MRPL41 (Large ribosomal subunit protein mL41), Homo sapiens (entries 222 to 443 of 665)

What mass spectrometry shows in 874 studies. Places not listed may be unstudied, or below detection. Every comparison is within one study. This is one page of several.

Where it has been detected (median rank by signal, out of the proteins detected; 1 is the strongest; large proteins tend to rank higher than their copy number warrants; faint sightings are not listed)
* DAOY cells | no. 2400 of 5900 (2 studies, 1700 to 3100)
* HT-1080 cells | no. 2500 of 6600 (4 studies, 1600 to 3200)
* HSMM-C3 cells | no. 2000 of 4100 (1 study)
* BT-474 cells | no. 2400 of 6100 (3 studies, 2100 to 2900)
* AMO-1 cells | no. 2300 of 5300 (1 study)
* MOLM-13 cells | no. 2700 of 7600 (2 studies, 1700 to 3800)
* RERF-LC-KJ cells | no. 1800 of 3300 (1 study)
* HCT116 cells | no. 2400 of 5700 (28 studies, middle half 1900 to 2900)
* monocyte-derived macrophages | no. 2400 of 5800 (3 studies, 1500 to 2400)
* HCT-15 cells | no. 2400 of 5900 (2 studies, 2100 to 2800)
* HAP1 cells | no. 2700 of 7100 (7 studies, 1300 to 4100)
* umbilical vein endothelial cells | no. 2400 of 5900 (3 studies, 2100 to 2800)
* adipose-derived stem cells | no. 1800 of 3100 (1 study)
* astrocytes (Homo sapiens with Human immunodeficiency virus 1 with Severe acute respiratory syndrome coronavirus 2) | no. 2400 of 5600 (1 study)
* ReN-derived astrocytes | no. 1500 of 2300 (1 study)
* iPSC-derived cardiomyocyte differentiation culture | no. 2100 of 4400 (1 study)
* cardiac microtissue | no. 1800 of 3300 (1 study)
* vertebra bone marrow | no. 2400 of 5400 (1 study)
* bladder cancer cell lines | no. 2200 of 4900 (1 study)
* acute myeloid leukemia cells | no. 2100 of 4300 (1 study)
* AsPC-1 cells | no. 2300 of 5300 (2 studies, 1800 to 2900)
* A549 cells (Homo sapiens with Influenza A virus) | no. 2700 of 7100 (4 studies, 2100 to 4700)
* dermal fibroblasts | no. 2500 of 5800 (7 studies, 1500 to 3700)
* SeAx cells | no. 1900 of 3500 (1 study)
* skeletal muscle | no. 2100 of 4200 (3 studies, 2100 to 2400)
* dermal lymphatic endothelial cells | no. 2200 of 4600 (1 study)
* gastric cancer cell lines | no. 2800 of 7500 (1 study)
* pluripotent stem cells | no. 2400 of 5600 (1 study)
* OPM-2 cells | no. 2900 of 8100 (1 study)
* brain microvascular endothelial cells | no. 2300 of 5100 (4 studies, 2000 to 2500)
* HBEC3-KT cells | no. 2200 of 4600 (1 study)
* neuroepithelial stem cells | no. 1900 of 3200 (1 study)
* THP-1 cells | no. 2500 of 5900 (13 studies, middle half 2000 to 3000)
* OMM2.5 cells | no. 1900 of 3400 (1 study)
* NB1 cells | no. 3000 of 8300 (2 studies, 1600 to 4300)
* UM-UC-3 cells | no. 2400 of 5200 (1 study)
* HFE145 cells | no. 1600 of 2400 (1 study)
* SK-MEL-28 cells | no. 2700 of 7000 (2 studies, 1900 to 3600)
* brain organoids (Homo sapiens with Oropouche virus) | no. 2400 of 5200 (1 study)
* macrophages | no. 2100 of 3900 (1 study)
* liver | no. 2400 of 5300 (7 studies, 1600 to 4600)
* 293T cells | no. 2900 of 7600 (1 study)
* breast cell lines | no. 1600 of 2300 (1 study)
* AGS cells | no. 2400 of 5300 (3 studies, 2300 to 2500)
* SK-N-BE(2) cells | no. 2700 of 6600 (2 studies, 2500 to 2900)
* hepatic progenitor cells | no. 1900 of 3400 (1 study)
* peripheral blood mononuclear cells | no. 2700 of 6600 (1 study)
* skin-derived mast cells | no. 2100 of 4100 (1 study)
* AC16 cells | no. 2700 of 6500 (2 studies, 1800 to 3600)
* myotubes | no. 2300 of 4800 (1 study)
* Huh7 cells (Homo sapiens with Severe acute respiratory syndrome coronavirus 2) | no. 2600 of 5900 (2 studies)
* 293T cells (Homo sapiens with Severe acute respiratory syndrome coronavirus 2) | no. 2900 of 7600 (1 study)
* limbal epithelial stem cells | no. 2200 of 4100 (1 study)
* imBMEP-A cells | no. 2000 of 3500 (1 study)
* left ventricle | no. 2400 of 5000 (5 studies, 1900 to 2800)
* MDA-MB-468 cells | no. 2800 of 6700 (3 studies, 2300 to 3500)
* pericytes (Homo sapiens with Severe acute respiratory syndrome coronavirus 2) | no. 2700 of 6500 (1 study)
* MCF7 and T47D cells | no. 2900 of 7400 (1 study)
* U251 cells | no. 2500 of 5400 (3 studies, 2400 to 3300)
* A375R cells | no. 2600 of 5600 (1 study)
* medulloblastoma | no. 3000 of 7700 (2 studies, 2300 to 3700)
* SUM159PT cells | no. 2500 of 5500 (3 studies, 1600 to 2900)
* RPTEC/TERT1 cells | no. 2200 of 4000 (1 study)
* right atrium | no. 2500 of 5200 (2 studies, 2400 to 2500)
* lung | no. 3200 of 8800 (3 studies, 2500 to 6900)
* A549 cells (Homo sapiens with Severe acute respiratory syndrome coronavirus 2) | no. 2600 of 6000 (2 studies, 2200 to 3100)
* intracellular in epithelial cells (Pseudomonas aeruginosa with Homo sapiens) | no. 2200 of 4200 (1 study)
* Calu-3 cells (Homo sapiens with Severe acute respiratory syndrome coronavirus 2) | no. 2900 of 7400 (3 studies, 1800 to 3000)
* H1975 cells | no. 1900 of 3000 (1 study)
* JJN-3 cells | no. 3200 of 8400 (1 study)
* iPSC-derived microglia | no. 2800 of 6700 (2 studies, 2100 to 3500)
* Kasumi-1 cells | no. 2300 of 4500 (1 study)
* colon | no. 2300 of 4400 (3 studies, 200 to 3100)
* MDA-MB-231 cells | no. 2400 of 5100 (23 studies, middle half 2000 to 3000)
* T cells | no. 2400 of 4800 (4 studies, 1500 to 2500)
* glioblastoma cells | no. 2900 of 6800 (4 studies, 2500 to 3500)
* cancer-associated fibroblasts | no. 2800 of 6700 (2 studies, 1600 to 4100)
* DKFZ-BT40 cells | no. 2600 of 5600 (1 study)
* intermediate monocytes | no. 2200 of 4100 (1 study)
* LS180 cells | no. 3600 of 11000 (1 study)
* Caco-2 cells | no. 2700 of 5900 (2 studies, 2000 to 3400)
* RD cells (Homo sapiens with Enterovirus A71) | no. 1800 of 2600 (1 study)
* astrocytes (Homo sapiens with Severe acute respiratory syndrome coronavirus 2) | no. 2600 of 5600 (1 study)
* GAMG cells | no. 2900 of 7000 (2 studies, 2400 to 3400)
* OCI-AML3 cells | no. 2300 of 4300 (3 studies, 1600 to 3100)
* retinal pigment epithelium | no. 3000 of 7100 (1 study)
* Ewing sarcoma cells | no. 3000 of 7300 (1 study)
* LX-2 cells | no. 3000 of 7300 (2 studies, 1900 to 4100)
* kidney | no. 2200 of 3900 (5 studies, 720 to 3500)
* IMR-32 cells | no. 2000 of 3200 (1 study)
* SKOV3-IP1 cells | no. 2800 of 6300 (1 study)
* COR-L24 cells | no. 3300 of 8500 (1 study)
* cultured cancer cells | no. 3300 of 8300 (1 study)
* A549 cells (Homo sapiens with Human adenovirus C serotype 5) | no. 2700 of 5600 (1 study)
* SIG-M5 cells | no. 2700 of 5800 (1 study)
* differentiated neural progenitor cells | no. 2800 of 5900 (1 study)
* Mast97 cells | no. 3400 of 8700 (1 study)
* oral squamous cell carcinoma | no. 2400 of 4600 (1 study)
* bone marrow plasma cells | no. 2500 of 4900 (2 studies, 1300 to 3800)
* cerebral organoids | no. 2700 of 5700 (6 studies, 2300 to 4200)
* BJ-5ta cells | no. 2900 of 6400 (1 study)
* A431/CCKBR cells | no. 2100 of 3500 (1 study)
* bone marrow mesenchymal stromal cells | no. 2500 of 4800 (2 studies, 2000 to 3100)
* KMS-34 cells | no. 2500 of 4700 (1 study)
* OCI-AML2 cells | no. 2600 of 5200 (2 studies, 1700 to 3600)
* choroid plexus organoids | no. 2900 of 6300 (1 study)
* epidermis of skin equivalent | no. 2200 of 3700 (1 study)
* breast tumor | no. 2500 of 4700 (4 studies, 910 to 4200)
* patient-derived tumoroids | no. 3000 of 6600 (1 study)
* MAST109 cells | no. 3500 of 8700 (1 study)
* SiHa cells (Homo sapiens with Human papillomavirus type 16) | no. 2300 of 3900 (1 study)
* KCNR cells | no. 3500 of 8700 (1 study)
* HPAC cells | no. 2900 of 6100 (1 study)
* pericytes (Homo sapiens with Human immunodeficiency virus 1 with Severe acute respiratory syndrome coronavirus 2) | no. 3000 of 6500 (1 study)
* Ishikawa cells | no. 2700 of 5400 (2 studies, 2400 to 3000)
* Burkitt lymphoma tumor | no. 2600 of 4900 (1 study)
* prostate cancer organoids | no. 3100 of 7100 (1 study)
* brain | no. 2800 of 5500 (2 studies, 2600 to 3000)
* mesenchymal stem cells | no. 3100 of 6900 (2 studies, 2600 to 3600)
* HUVEC | no. 3000 of 6500 (5 studies, 1300 to 4300)
* left atrium | no. 2700 of 5300 (1 study)
* HL-60 cells | no. 2900 of 5700 (3 studies, 1400 to 3000)
* Huh7 xenograft tumor (Homo sapiens with Mus musculus) | no. 2500 of 4400 (1 study)
* pancreas | no. 3000 of 6300 (2 studies)
* CD34+ bone marrow cells | no. 2400 of 4100 (1 study)
* intestinal organoid monolayers (Homo sapiens with microbial community) | no. 3000 of 6300 (1 study)
* WM239A cells | no. 3200 of 7200 (1 study)
* cholangiocytes | no. 3300 of 7500 (1 study)
* MOLT-4 cells | no. 3000 of 6100 (1 study)
* 1BR3-hTERT cells | no. 3300 of 7400 (1 study)
* SD-1 cells | no. 2900 of 5700 (1 study)
* keratinocytes | no. 2400 of 4000 (4 studies, 1600 to 2900)
* patient-derived glioblastoma cells | no. 2400 of 4100 (1 study)
* iPSC-derived podocytes | no. 2200 of 3400 (1 study)
* PNT1A cells | no. 2800 of 5300 (1 study)
* MM6 cells | no. 3000 of 5900 (1 study)
* adrenal gland | no. 3200 of 6900 (2 studies, 3000 to 3400)
* A1847 cells | no. 2600 of 4400 (1 study)
* urothelial cells | no. 3400 of 7500 (1 study)
* SK-N-BE(2) cells (Homo sapiens with Human alphaherpesvirus 3) | no. 2900 of 5600 (1 study)
* bone marrow mesenchymal progenitor cells | no. 2300 of 3500 (1 study)
* primary hepatocytes | no. 2900 of 5400 (2 studies, 2800 to 3000)
* hepatocytes | no. 2700 of 4800 (2 studies, 2300 to 3100)
* DKFZ-BT66 cells | no. 3000 of 5700 (1 study)
* Caco-2 cells (Homo sapiens with Severe acute respiratory syndrome coronavirus 2) | no. 2800 of 5100 (4 studies, 1700 to 3500)
* monocyte-derived mature dendritic cells | no. 2500 of 3900 (1 study)
* endometrium | no. 2500 of 4000 (1 study)
* hTERT RPE-1 cells | no. 3500 of 7800 (2 studies, 3400 to 3600)
* HFFF-TERT fibroblasts (Homo sapiens with Human betaherpesvirus 5) | no. 3300 of 7000 (2 studies, 3000 to 3600)
* Hs 578T cells | no. 3000 of 5600 (2 studies, 2200 to 3700)
* HFFF-TERT fibroblasts (Homo sapiens with human cytomegalovirus) | no. 3400 of 7300 (1 study)
* peripheral blood AML blasts | no. 3000 of 5500 (1 study)
* urothelial cells (Homo sapiens with BK polyomavirus) | no. 3500 of 7500 (1 study)
* ME-1 cells | no. 3000 of 5800 (1 study)
* liver metastasis | no. 3400 of 7000 (1 study)
* HaCaT cells (Homo sapiens with Human alphaherpesvirus 1) | no. 3000 of 5800 (1 study)
* iPSC-derived neuronal cells | no. 3500 of 7600 (1 study)
* pericytes | no. 3200 of 6500 (1 study)
* synovial fibroblasts | no. 3100 of 6000 (1 study)
* HFF-1 cells | no. 3000 of 5400 (3 studies, 2400 to 4100)
* foreskin fibroblasts | no. 3400 of 7200 (1 study)
* LNCaP AI cells | no. 3300 of 6700 (1 study)
* BT-549 cells | no. 3100 of 5900 (4 studies, 2300 to 4200)
* kidney organoids | no. 2400 of 3500 (1 study)
* SKM-1 cells | no. 3100 of 6000 (1 study)
* HUVEC-CS cells | no. 3100 of 5900 (1 study)
* SK-HEP-1 cells | no. 2500 of 3600 (1 study)
* interventricular septum | no. 3000 of 5400 (1 study)
* LGG275 astrocytoma cells | no. 3000 of 5300 (1 study)
* pelvis bone marrow | no. 3000 of 5500 (1 study)
* skin | no. 2900 of 5000 (2 studies, 2700 to 3000)
* cultured adipocytes | no. 3200 of 6000 (1 study)
* LPS141 cells | no. 3400 of 6600 (1 study)
* pancreatic duct-like organoids | no. 3000 of 5200 (2 studies, 2900 to 3100)
* mesangial cells | no. 3400 of 6800 (1 study)
* ovarian tumor | no. 3600 of 7300 (3 studies, 2400 to 3600)
* RCC4 cells | no. 3300 of 6300 (1 study)
* OKF6/TERT1 cells | no. 2700 of 4100 (1 study)
* anterior lens capsule | no. 3100 of 5500 (1 study)
* kidney cortex | no. 2800 of 4600 (2 studies, 2100 to 3600)
* mammary xenograft tumor (Homo sapiens with Mus musculus) | no. 3800 of 8100 (1 study)
* aortic smooth muscle cells | no. 3000 of 5300 (1 study)
* iPSC-derived cardiac cells | no. 3500 of 6800 (1 study)
* iPSC-derived cortical neurons | no. 3100 of 5500 (2 studies, 2600 to 3600)
* fibroblasts (Homo sapiens with human cytomegalovirus) | no. 3400 of 6600 (1 study)
* A-498 cells | no. 3600 of 7400 (1 study)
* OCI-Ly1 cells | no. 3800 of 7900 (1 study)
* AC16 cells (Homo sapiens with Severe acute respiratory syndrome coronavirus 2) | no. 2800 of 4400 (1 study)
* 1321N1 cells | no. 4400 of 11000 (1 study)
* PLB-985 cells | no. 3300 of 5900 (1 study)
* mature monocyte-derived dendritic cells | no. 2600 of 3800 (1 study)
* HFF-1 cells (Homo sapiens with Human betaherpesvirus 5) | no. 3100 of 5100 (1 study)
* GP2d cells | no. 3400 of 6200 (1 study)
* NB4 cells | no. 3000 of 4900 (2 studies, 2300 to 3800)
* SNU-C5 cells (Homo sapiens with Escherichia coli) | no. 4100 of 9100 (1 study)
* urinary bladder | no. 2900 of 4600 (1 study)
* OECM-1 cells | no. 3500 of 6700 (1 study)
* Jurkat cells | no. 3500 of 6500 (11 studies, middle half 2600 to 4000)
* peripheral blood leukemia cells | no. 3300 of 5600 (3 studies, 2900 to 3400)
* Huh7 cells (Homo sapiens with SARS coronavirus) | no. 3500 of 6500 (1 study)
* coronary artery smooth muscle cells | no. 2800 of 4000 (1 study)
* AML blasts | no. 3300 of 5800 (2 studies, 3100 to 3500)
* pancreatic neuroendocrine neoplasm | no. 3600 of 7000 (1 study)
* U1 cells (Homo sapiens with Human immunodeficiency virus 1) | no. 3500 of 6400 (1 study)
* renal proximal tubular epithelial cells | no. 3800 of 7500 (1 study)
* SNU-C5 cells | no. 3900 of 8000 (1 study)
* gingival fibroblasts (Homo sapiens with Human alphaherpesvirus 1) | no. 3200 of 5200 (1 study)
* renal proximal tubular epithelial cells (Homo sapiens with BK polyomavirus) | no. 3800 of 7500 (1 study)
* fibroblasts (Homo sapiens with Murine respirovirus) | no. 3800 of 7300 (1 study)
* prefrontal cortex | no. 4100 of 8500 (1 study)
* OVCAR-8 cells | no. 3500 of 6300 (2 studies, 3000 to 4000)
* subcutaneous adipose tissue | no. 3100 of 4800 (2 studies, 2300 to 3900)
* KGN cells | no. 2800 of 4100 (1 study)
* embryoid bodies | no. 3800 of 7200 (1 study)
* SK-N-SH cells (Homo sapiens with Severe acute respiratory syndrome coronavirus 2) | no. 3100 of 4600 (1 study)
* tumor pericytes | no. 3400 of 5600 (1 study)
* THP-1 cells (Homo sapiens with Semliki Forest virus) | no. 3200 of 4900 (1 study)
* ARPE-19 cells | no. 3700 of 6600 (2 studies, 2800 to 4700)
* HEL cells | no. 3400 of 5500 (1 study)
* A549 cells (Homo sapiens with Simian adenovirus Y25 with Severe acute respiratory syndrome coronavirus 2) | no. 3700 of 6400 (1 study)
* GSC456 glioblastoma stem cells | no. 3900 of 7000 (1 study)
* kidney tubular epithelial cells | no. 4400 of 9200 (1 study)